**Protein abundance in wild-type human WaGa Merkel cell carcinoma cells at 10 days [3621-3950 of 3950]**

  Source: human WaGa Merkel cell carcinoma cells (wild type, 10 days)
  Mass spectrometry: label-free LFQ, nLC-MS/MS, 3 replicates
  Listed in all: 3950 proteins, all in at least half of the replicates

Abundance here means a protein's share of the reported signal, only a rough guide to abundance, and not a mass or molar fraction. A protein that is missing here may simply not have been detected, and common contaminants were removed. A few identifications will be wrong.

P4HTM (Transmembrane prolyl 4-hydroxylase): 7.3 ppm; MED29 (Mediator of RNA polymerase II transcription subunit 29): 7.3 ppm; XPC (DNA repair protein complementing XP-C cells): 7.3 ppm; GMNN (Geminin): 7.3 ppm; DUS2 (tRNA-dihydrouridine(20) synthase [NAD(P)+]-like): 7.3 ppm; NDRG1 (Protein NDRG1): 7.2 ppm; SH3GLB1 (Endophilin-B1): 7.2 ppm; HECA (Headcase protein homolog): 7.2 ppm; WASHC4 (WASH complex subunit 4): 7.2 ppm; INTS9 (Integrator complex subunit 9): 7.2 ppm; ACP3 (Prostatic acid phosphatase): 7.1 ppm; MZT2A/MZT2B (Mitotic-spindle organizing protein 2A): 7.1 ppm; RNF7 (RING-box protein 2): 7.1 ppm; PFKFB2 (6-phosphofructo-2-kinase/fructose-2,6-bisphosphatase 2): 7.1 ppm; KRI1 (Protein KRI1 homolog): 7.1 ppm; UGT8 (2-hydroxyacylsphingosine 1-beta-galactosyltransferase): 7 ppm; SH3BP4 (SH3 domain-binding protein 4): 7 ppm; RRP7A (Ribosomal RNA-processing protein 7 homolog A): 7 ppm; NIBAN2 (Protein Niban 2): 7 ppm; SLC43A1 (Large neutral amino acids transporter small subunit 3): 7 ppm; ATOH1 (Transcription factor ATOH1): 7 ppm; NF2 (Merlin): 7 ppm; UTP4 (U3 small nucleolar RNA-associated protein 4 homolog): 7 ppm; NEBL (Nebulette): 7 ppm; SLC25A15 (Mitochondrial ornithine transporter 1): 6.9 ppm.
SLC16A7 (Monocarboxylate transporter 2): 6.9 ppm; ETNK1 (Ethanolamine kinase 1): 6.9 ppm; STAT5B/STAT5A (Signal transducer and activator of transcription 5B): 6.9 ppm; LDB1 (LIM domain-binding protein 1): 6.9 ppm; DDX54 (ATP-dependent RNA helicase DDX54): 6.9 ppm; AP3S1 (AP-3 complex subunit sigma-1): 6.9 ppm; UBE2R2 (Ubiquitin-conjugating enzyme E2 R2): 6.8 ppm; STAM2 (Signal transducing adapter molecule 2): 6.8 ppm; ACTR1B (Beta-centractin): 6.8 ppm; YTHDF1 (YTH domain-containing family protein 1): 6.8 ppm; ERCC3 (General transcription and DNA repair factor IIH helicase/translocase subunit XPB): 6.8 ppm; TDG (G/T mismatch-specific thymine DNA glycosylase): 6.8 ppm; GPX1 (Glutathione peroxidase 1): 6.8 ppm; ANO8 (Anoctamin-8): 6.8 ppm; SELENOM (Selenoprotein M): 6.7 ppm; BLTP3A (Bridge-like lipid transfer protein family member 3A): 6.6 ppm; KCTD12 (BTB/POZ domain-containing protein KCTD12): 6.6 ppm; SURF1 (Surfeit locus protein 1): 6.6 ppm; BRD7 (Bromodomain-containing protein 7): 6.6 ppm; GIPC1 (PDZ domain-containing protein GIPC1): 6.6 ppm; SH3BGRL2 (SH3 domain-binding glutamic acid-rich-like protein 2): 6.6 ppm; ALG1 (Chitobiosyldiphosphodolichol beta-mannosyltransferase): 6.5 ppm; KHDC4 (KH homology domain-containing protein 4): 6.5 ppm; NSUN5 (28S rRNA (cytosine-C(5))-methyltransferase): 6.5 ppm; SMIM20 (Small integral membrane protein 20): 6.5 ppm.
PDE2A (cGMP-dependent 3',5'-cyclic phosphodiesterase): 6.5 ppm; POLR1B (DNA-directed RNA polymerase I subunit RPA2): 6.5 ppm; CBX8 (Chromobox protein homolog 8): 6.5 ppm; ELP4 (Elongator complex protein 4): 6.5 ppm; TGOLN2 (Trans-Golgi network integral membrane protein 2): 6.4 ppm; PPP1R21 (Protein phosphatase 1 regulatory subunit 21): 6.4 ppm; FRY (Protein furry homolog): 6.4 ppm; AGPAT5 (1-acyl-sn-glycerol-3-phosphate acyltransferase epsilon): 6.4 ppm; NCS1 (Neuronal calcium sensor 1): 6.4 ppm; ARPC1B (Actin-related protein 2/3 complex subunit 1B): 6.4 ppm; NDRG2 (Protein NDRG2): 6.4 ppm; MVK (Mevalonate kinase): 6.4 ppm; SLC8A2 (Sodium/calcium exchanger 2): 6.3 ppm; RAB4A (Ras-related protein Rab-4A): 6.3 ppm; PTGR3 (Prostaglandin reductase 3): 6.3 ppm; CLASP2 (CLIP-associating protein 2): 6.2 ppm; PUM2 (Pumilio homolog 2): 6.2 ppm; NKRF (NF-kappa-B-repressing factor): 6.2 ppm; MRPS7 (Small ribosomal subunit protein uS7m): 6.2 ppm; MBD1 (Methyl-CpG-binding domain protein 1): 6.2 ppm; CYB5R4 (Cytochrome b5 reductase 4): 6.1 ppm; IMP3 (U3 small nucleolar ribonucleoprotein protein IMP3): 6.1 ppm; CHD1L (Chromodomain-helicase-DNA-binding protein 1-like): 6.1 ppm; RMC1 (Regulator of MON1-CCZ1 complex): 6.1 ppm; GATD1 (Glutamine amidotransferase-like class 1 domain-containing protein 1): 6.1 ppm.
MCM3AP (Germinal-center associated nuclear protein): 6.1 ppm; TOE1 (Target of EGR1 protein 1): 6.1 ppm; RPUSD2 (Pseudouridylate synthase RPUSD2): 6 ppm; XRCC4 (DNA repair protein XRCC4): 6 ppm; BRD8 (Bromodomain-containing protein 8): 6 ppm; MYO10 (Unconventional myosin-X): 6 ppm; GLE1 (mRNA export factor GLE1): 5.9 ppm; CHEK1 (Serine/threonine-protein kinase Chk1): 5.9 ppm; CORO2B (Coronin-2B): 5.9 ppm; CPEB2/CPEB3 (Cytoplasmic polyadenylation element-binding protein 2): 5.9 ppm; METTL1 (tRNA (guanine-N(7)-)-methyltransferase): 5.9 ppm; SPEN (Msx2-interacting protein): 5.8 ppm; BORCS5 (BLOC-1-related complex subunit 5): 5.8 ppm; POMT1 (Protein O-mannosyl-transferase 1): 5.8 ppm; MNAT1 (CDK-activating kinase assembly factor MAT1): 5.8 ppm; UST (Uronyl 2-sulfotransferase): 5.8 ppm; CDC27 (Cell division cycle protein 27 homolog): 5.8 ppm; SLC30A5 (Proton-coupled zinc antiporter SLC30A5): 5.8 ppm; CXXC1 (CXXC-type zinc finger protein 1): 5.7 ppm; NDUFS4 (NADH dehydrogenase [ubiquinone] iron-sulfur protein 4, mitochondrial): 5.7 ppm; ZNF687 (Zinc finger protein 687): 5.7 ppm; TARS3 (Threonine--tRNA ligase 2, cytoplasmic): 5.7 ppm; FBXO22 (F-box only protein 22): 5.7 ppm; IQCB1 (IQ calmodulin-binding motif-containing protein 1): 5.7 ppm; AFG2B (ATPase family gene 2 protein homolog B): 5.7 ppm.
DCAF5 (DDB1- and CUL4-associated factor 5): 5.7 ppm; TUBA1C (Tubulin alpha-1C chain): 5.7 ppm; HAUS6 (HAUS augmin-like complex subunit 6): 5.7 ppm; CMC1 (COX assembly mitochondrial protein homolog): 5.7 ppm; DIS3L2 (DIS3-like exonuclease 2): 5.7 ppm; PDIA5 (Protein disulfide-isomerase A5): 5.6 ppm; NOL11 (Nucleolar protein 11): 5.6 ppm; MRPS6 (Small ribosomal subunit protein bS6m): 5.6 ppm; MEX3A (RNA-binding protein MEX3A): 5.6 ppm; MVB12A (Multivesicular body subunit 12A): 5.6 ppm; DGKE (Diacylglycerol kinase epsilon): 5.6 ppm; ITPR1 (Inositol 1,4,5-trisphosphate-gated calcium channel ITPR1): 5.6 ppm; ANXA2/ANXA2P2 (Annexin A2): 5.6 ppm; WDR47 (WD repeat-containing protein 47): 5.6 ppm; LSAMP (Limbic system-associated membrane protein): 5.6 ppm; FAR1 (Fatty acyl-CoA reductase 1): 5.5 ppm; SLMAP (Sarcolemmal membrane-associated protein): 5.5 ppm; PHF14 (PHD finger protein 14): 5.5 ppm; PPP1R14B (Protein phosphatase 1 regulatory subunit 14B): 5.5 ppm; FNDC3A (Fibronectin type-III domain-containing protein 3A): 5.5 ppm; RFT1 (Man(5)GlcNAc(2)-PP-dolichol translocation protein RFT1): 5.5 ppm; PCSK1 (Neuroendocrine convertase 1): 5.4 ppm; RARS2 (Probable arginine--tRNA ligase, mitochondrial): 5.4 ppm; RPAP1 (RNA polymerase II-associated protein 1): 5.4 ppm; INTS14 (Integrator complex subunit 14): 5.4 ppm.
DIMT1 (Dimethyladenosine transferase): 5.4 ppm; WHR1 (Winged helix repair factor 1): 5.4 ppm; SLU7 (Pre-mRNA-splicing factor SLU7): 5.3 ppm; MAP7D2 (MAP7 domain-containing protein 2): 5.3 ppm; TRMT2A (tRNA (uracil-5-)-methyltransferase homolog A): 5.3 ppm; EFNA5 (Ephrin-A5): 5.3 ppm; GTF2H2C/GTF2H2 (General transcription factor IIH subunit 2-like protein): 5.3 ppm; SYN1 (Synapsin-1): 5.3 ppm; PEG3 (Paternally-expressed gene 3 protein): 5.3 ppm; COMMD4 (COMM domain-containing protein 4): 5.3 ppm; UTP18 (U3 small nucleolar RNA-associated protein 18 homolog): 5.3 ppm; MGMT (Methylated-DNA--protein-cysteine methyltransferase): 5.3 ppm; PGM5 (Phosphoglucomutase-like protein 5): 5.3 ppm; ZFP91 (E3 ubiquitin-protein ligase ZFP91): 5.2 ppm; TAMM41 (Phosphatidate cytidylyltransferase, mitochondrial): 5.2 ppm; GLCE (D-glucuronyl C5-epimerase): 5.2 ppm; POLR2I (DNA-directed RNA polymerase II subunit RPB9): 5.2 ppm; BAG2 (BAG family molecular chaperone regulator 2): 5.2 ppm; MED25 (Mediator of RNA polymerase II transcription subunit 25): 5.2 ppm; HEPACAM2 (HEPACAM family member 2): 5.2 ppm; STX10 (Syntaxin-10): 5.2 ppm; FKBP7 (Peptidyl-prolyl cis-trans isomerase FKBP7): 5.2 ppm; MAK16 (Protein MAK16 homolog): 5.1 ppm; EHMT2 (Histone-lysine N-methyltransferase EHMT2): 5.1 ppm; ARHGAP18 (Rho GTPase-activating protein 18): 5.1 ppm.
SNTB2 (Beta-2-syntrophin): 5.1 ppm; MED6 (Mediator of RNA polymerase II transcription subunit 6): 5.1 ppm; ZNF121 (Zinc finger protein 121): 5.1 ppm; PWP1 (Periodic tryptophan protein 1 homolog): 5.1 ppm; CNOT6L/CNOT6 (CCR4-NOT transcription complex subunit 6-like): 5.1 ppm; DDX51 (ATP-dependent RNA helicase DDX51): 5 ppm; ATP9A (Probable phospholipid-transporting ATPase IIA): 5 ppm; GNB1L (Guanine nucleotide-binding protein subunit beta-like protein 1): 5 ppm; TPX2 (Targeting protein for Xklp2): 5 ppm; DDX56 (Probable ATP-dependent RNA helicase DDX56): 5 ppm; HEATR6 (HEAT repeat-containing protein 6): 5 ppm; IMMP2L (Mitochondrial inner membrane protease subunit 2): 4.9 ppm; NPEPL1 (Probable aminopeptidase NPEPL1): 4.9 ppm; PIK3C2A (Phosphatidylinositol 4-phosphate 3-kinase C2 domain-containing subunit alpha): 4.9 ppm; CSNK1D (Casein kinase I isoform delta): 4.9 ppm; POLR3D (DNA-directed RNA polymerase III subunit RPC4): 4.9 ppm; KLF16 (Krueppel-like factor 16): 4.9 ppm; DNAJC1 (DnaJ homolog subfamily C member 1): 4.9 ppm; DNAAF5 (Dynein axonemal assembly factor 5): 4.8 ppm; KSR1 (Kinase suppressor of Ras 1): 4.8 ppm; SCAF11 (Protein SCAF11): 4.8 ppm; RMI1 (RecQ-mediated genome instability protein 1): 4.8 ppm; ATXN2 (Ataxin-2): 4.8 ppm; YTHDC2 (3'-5' RNA helicase YTHDC2): 4.8 ppm; FKBP15 (FK506-binding protein 15): 4.8 ppm.
NACC1 (Nucleus accumbens-associated protein 1): 4.8 ppm; KLHL42 (Kelch-like protein 42): 4.8 ppm; ISLR2 (Immunoglobulin superfamily containing leucine-rich repeat protein 2): 4.8 ppm; LRCH3 (DISP complex protein LRCH3): 4.7 ppm; PGAP1 (GPI inositol-deacylase): 4.7 ppm; NRDE2 (Nuclear exosome regulator NRDE2): 4.7 ppm; CDH1 (Cadherin-1): 4.7 ppm; NUCKS1 (Nuclear ubiquitous casein and cyclin-dependent kinase substrate 1): 4.7 ppm; RNF123 (E3 ubiquitin-protein ligase RNF123): 4.6 ppm; RSBN1 (Lysine-specific demethylase 9): 4.6 ppm; PAWR (PRKC apoptosis WT1 regulator protein): 4.6 ppm; MYO18A (Unconventional myosin-XVIIIa): 4.6 ppm; TFDP1 (Transcription factor Dp-1): 4.6 ppm; INTS8 (Integrator complex subunit 8): 4.6 ppm; TTYH3 (Protein tweety homolog 3): 4.6 ppm; KYAT1 (Kynurenine--oxoglutarate transaminase 1): 4.6 ppm; ZBTB7B (Zinc finger and BTB domain-containing protein 7B): 4.6 ppm; TCEAL4 (Transcription elongation factor A protein-like 4): 4.5 ppm; FOCAD (Focadhesin): 4.5 ppm; INPP1 (Inositol polyphosphate 1-phosphatase): 4.5 ppm; PPM1L (Protein phosphatase 1L): 4.4 ppm; NCBP2AS2 (Protein NCBP2AS2): 4.4 ppm; SERPINI1 (Neuroserpin): 4.4 ppm; EPB41L5 (Band 4.1-like protein 5): 4.4 ppm; COMMD6 (COMM domain-containing protein 6): 4.4 ppm.
POLR2J3/POLR2J2/POLR2J (DNA-directed RNA polymerase II subunit RPB11-b2): 4.3 ppm; GDPGP1 (GDP-D-glucose phosphorylase 1): 4.3 ppm; DHRS13 (Dehydrogenase/reductase SDR family member 13): 4.3 ppm; GPATCH1 (G patch domain-containing protein 1): 4.3 ppm; METTL26 (Methyltransferase-like 26): 4.3 ppm; PTPMT1 (Phosphatidylglycerophosphatase and protein-tyrosine phosphatase 1): 4.3 ppm; GTF2H1 (General transcription factor IIH subunit 1): 4.3 ppm; CALCOCO2 (Calcium-binding and coiled-coil domain-containing protein 2): 4.3 ppm; PPAN (Suppressor of SWI4 1 homolog): 4.3 ppm; ROCK2 (Rho-associated protein kinase 2): 4.2 ppm; KDM6A/UTY (Lysine-specific demethylase 6A): 4.2 ppm; GTPBP10 (GTP-binding protein 10): 4.2 ppm; RAD51C (DNA repair protein RAD51 homolog 3): 4.2 ppm; PIP4K2A (Phosphatidylinositol 5-phosphate 4-kinase type-2 alpha): 4.2 ppm; MPV17L2 (Mpv17-like protein 2): 4.2 ppm; LYSMD2 (LysM and putative peptidoglycan-binding domain-containing protein 2): 4.2 ppm; LDLRAP1 (Low density lipoprotein receptor adapter protein 1): 4.2 ppm; RBM45 (RNA-binding protein 45): 4.1 ppm; PACS1 (Phosphofurin acidic cluster sorting protein 1): 4.1 ppm; SPECC1L (Cytospin-A): 4.1 ppm; GLB1L2 (Beta-galactosidase-1-like protein 2): 4.1 ppm; SLC12A2 (Solute carrier family 12 member 2): 4.1 ppm; TBC1D10B (TBC1 domain family member 10B): 4.1 ppm; PIK3C3 (Phosphatidylinositol 3-kinase catalytic subunit type 3): 4.1 ppm; TRPT1 (tRNA 2'-phosphotransferase 1): 4.1 ppm.
UAP1 (UDP-N-acetylhexosamine pyrophosphorylase): 4 ppm; SFT2D3 (Vesicle transport protein SFT2C): 4 ppm; POP4 (Ribonuclease P protein subunit p29): 4 ppm; PIAS4 (E3 SUMO-protein ligase PIAS4): 4 ppm; SRCAP (Helicase SRCAP): 4 ppm; PTPN9 (Tyrosine-protein phosphatase non-receptor type 9): 4 ppm; CDKAL1 (Threonylcarbamoyladenosine tRNA methylthiotransferase): 4 ppm; ABHD6 (Monoacylglycerol lipase ABHD6): 4 ppm; MRPS15 (Small ribosomal subunit protein uS15m): 3.9 ppm; TECPR1 (Tectonin beta-propeller repeat-containing protein 1): 3.9 ppm; CRYZL1 (Quinone oxidoreductase-like protein 1): 3.9 ppm; AP5Z1 (AP-5 complex subunit zeta-1): 3.9 ppm; TMEM104 (Transmembrane protein 104): 3.9 ppm; HEATR5B (HEAT repeat-containing protein 5B): 3.8 ppm; CHGB (Secretogranin-1): 3.8 ppm; NKX2-4/NKX2-1/NKX2-8/… (Homeobox protein Nkx-2.4): 3.8 ppm; PPP6R2 (Serine/threonine-protein phosphatase 6 regulatory subunit 2): 3.7 ppm; SAMHD1 (Deoxynucleoside triphosphate triphosphohydrolase SAMHD1): 3.7 ppm; CCDC91 (Coiled-coil domain-containing protein 91): 3.7 ppm; TMEM201 (Transmembrane protein 201): 3.7 ppm; CELF3 (CUGBP Elav-like family member 3): 3.6 ppm; MAGED2 (Melanoma-associated antigen D2): 3.6 ppm; NAPRT (Nicotinate phosphoribosyltransferase): 3.6 ppm; MAU2 (MAU2 chromatid cohesion factor homolog): 3.6 ppm; PDPK2P/PDPK1 (Putative 3-phosphoinositide-dependent protein kinase 2): 3.5 ppm.
ANAPC5 (Anaphase-promoting complex subunit 5): 3.5 ppm; CD320 (CD320 antigen): 3.5 ppm; NPRL3 (GATOR1 complex protein NPRL3): 3.5 ppm; WDR89 (WD repeat-containing protein 89): 3.5 ppm; IFT74 (Intraflagellar transport protein 74 homolog): 3.5 ppm; ELP6 (Elongator complex protein 6): 3.4 ppm; BRAT1 (Integrator complex assembly factor BRAT1): 3.4 ppm; FBXL20 (F-box/LRR-repeat protein 20): 3.4 ppm; FCF1 (rRNA-processing protein FCF1 homolog): 3.4 ppm; DPH1 (2-(3-amino-3-carboxypropyl)histidine synthase subunit 1): 3.4 ppm; ZNF579 (Zinc finger protein 579): 3.3 ppm; LRRC8A (Volume-regulated anion channel subunit LRRC8A): 3.3 ppm; MSMO1 (Methylsterol monooxygenase 1): 3.3 ppm; ELF2 (ETS-related transcription factor Elf-2): 3.3 ppm; RUFY2 (RUN and FYVE domain-containing protein 2): 3.3 ppm; MAPDA (N6-Methyl-AMP deaminase): 3.3 ppm; RBM19 (Probable RNA-binding protein 19): 3.2 ppm; FBXW9 (F-box/WD repeat-containing protein 9): 3.2 ppm; TMEM168 (Transmembrane protein 168): 3.2 ppm; ERF (ETS domain-containing transcription factor ERF): 3.2 ppm; KDM3A (Lysine-specific demethylase 3A): 3.2 ppm; MCEE (Methylmalonyl-CoA epimerase, mitochondrial): 3.2 ppm; CBX2 (Chromobox protein homolog 2): 3.1 ppm; SPPL2B (Signal peptide peptidase-like 2B): 3.1 ppm; DUSP3 (Dual specificity protein phosphatase 3): 3.1 ppm.
WDR83 (WD repeat domain-containing protein 83): 3.1 ppm; ZNF146 (Zinc finger protein OZF): 3.1 ppm; BCL2L11 (Bcl-2-like protein 11): 3 ppm; NOL10 (Nucleolar protein 10): 3 ppm; KIAA0319L (Dyslexia-associated protein KIAA0319-like protein): 3 ppm; HAUS4 (HAUS augmin-like complex subunit 4): 3 ppm; MAP4K5 (Mitogen-activated protein kinase kinase kinase kinase 5): 3 ppm; MED12 (Mediator of RNA polymerase II transcription subunit 12): 3 ppm; DSCC1 (Sister chromatid cohesion protein DCC1): 3 ppm; RUNDC3A (RUN domain-containing protein 3A): 2.9 ppm; TTL (Tubulin--tyrosine ligase): 2.9 ppm; SPHK2 (Sphingosine kinase 2): 2.9 ppm; AKTIP (AKT-interacting protein): 2.8 ppm; NR2F2/NR2F1 (COUP transcription factor 2): 2.8 ppm; ZNF593 (Zinc finger protein 593): 2.8 ppm; HOMER1 (Homer protein homolog 1): 2.7 ppm; RXRB/RXRA/RXRG (Retinoic acid receptor RXR-beta): 2.7 ppm; NLRX1 (NLR family member X1): 2.7 ppm; RIOK2 (Serine/threonine-protein kinase RIO2): 2.7 ppm; TTC39A (Tetratricopeptide repeat protein 39A): 2.7 ppm; TRAFD1 (TRAF-type zinc finger domain-containing protein 1): 2.7 ppm; PACC1 (Proton-activated chloride channel): 2.7 ppm; TAF5 (Transcription initiation factor TFIID subunit 5): 2.6 ppm; USP19 (Ubiquitin carboxyl-terminal hydrolase 19): 2.6 ppm; EMSY (BRCA2-interacting transcriptional repressor EMSY): 2.6 ppm.
ERAP1 (Endoplasmic reticulum aminopeptidase 1): 2.6 ppm; RIMS3 (Regulating synaptic membrane exocytosis protein 3): 2.6 ppm; BLOC1S3 (Biogenesis of lysosome-related organelles complex 1 subunit 3): 2.5 ppm; SYTL2 (Synaptotagmin-like protein 2): 2.4 ppm; DCP2 (m7GpppN-mRNA hydrolase): 2.4 ppm; DTWD1 (tRNA-uridine aminocarboxypropyltransferase 1): 2.3 ppm; ANKZF1 (tRNA endonuclease ANKZF1): 2.2 ppm; ADGRL3 (Adhesion G protein-coupled receptor L3): 2.2 ppm; NCKIPSD (NCK-interacting protein with SH3 domain): 2.2 ppm; TRIO (Triple functional domain protein): 2.2 ppm; FASTKD2 (FAST kinase domain-containing protein 2, mitochondrial): 2.1 ppm; GXYLT1 (Glucoside xylosyltransferase 1): 2.1 ppm; MAP3K4 (Mitogen-activated protein kinase kinase kinase 4): 2 ppm; DYNC2H1 (Cytoplasmic dynein 2 heavy chain 1): 2 ppm; SELENBP1 (Methanethiol oxidase): 1.9 ppm; DGUOK (Deoxyguanosine kinase, mitochondrial): 1.9 ppm; IFT46 (Intraflagellar transport protein 46 homolog): 1.9 ppm; MIER3 (Mesoderm induction early response protein 3): 1.8 ppm; WRN (Bifunctional 3'-5' exonuclease/ATP-dependent helicase WRN): 1.8 ppm; FN3K (Fructosamine-3-kinase): 1.8 ppm; BCR (Breakpoint cluster region protein): 1.8 ppm; EDEM3 (ER degradation-enhancing alpha-mannosidase-like protein 3): 1.7 ppm; BAP1 (Ubiquitin carboxyl-terminal hydrolase BAP1): 1.6 ppm; ZNF574 (Zinc finger protein 574): 1.5 ppm; ABCA3 (Phospholipid-transporting ATPase ABCA3): 1.4 ppm.
GSDME (Gasdermin-E): 1.4 ppm; ARVCF (Splicing regulator ARVCF): 1.1 ppm; IFT122 (Intraflagellar transport protein 122 homolog): 0.92 ppm; THADA (tRNA (32-2'-O)-methyltransferase regulator THADA): 0.79 ppm; N4BP1 (NEDD4-binding protein 1): 0.75 ppm.